== Mesocricetus auratus NFU1 iron-sulfur cluster scaffold homolog mitochondrial (Nfu1) ==

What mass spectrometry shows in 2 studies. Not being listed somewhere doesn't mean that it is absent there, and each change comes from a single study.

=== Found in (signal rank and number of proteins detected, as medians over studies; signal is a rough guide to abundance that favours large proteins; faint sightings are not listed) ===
* inferior colliculus  no. 2300 of 5000 (1 study)
* BHK-21 cells  no. 3000 of 7000 (1 study)

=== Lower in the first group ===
* 4 °C cold exposure vs 37 °C — hamster BHK-21 fibroblast cells — 1.6-fold (n=4)